## CHCHD5 (coiled-coil-helix-coiled-coil-helix domain containing 5), Sus scrofa

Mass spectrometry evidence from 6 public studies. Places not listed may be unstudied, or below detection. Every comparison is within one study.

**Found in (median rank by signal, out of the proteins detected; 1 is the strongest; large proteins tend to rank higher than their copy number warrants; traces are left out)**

liver: no. 2300 of 5600 (1 study)
pancreas: no. 3400 of 6500 (2 studies, 3200 to 3700)
left ventricle: no. 3100 of 5000 (1 study)
right ventricle: no. 3200 of 5000 (1 study)
left atrium: no. 3400 of 5200 (1 study)
longissimus dorsi muscle: no. 3400 of 5100 (1 study)
right atrium: no. 3500 of 5200 (1 study)

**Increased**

backfat of Ningxiang barrow pigs; 240 days vs 60 days of age: 1.3-fold (n=3)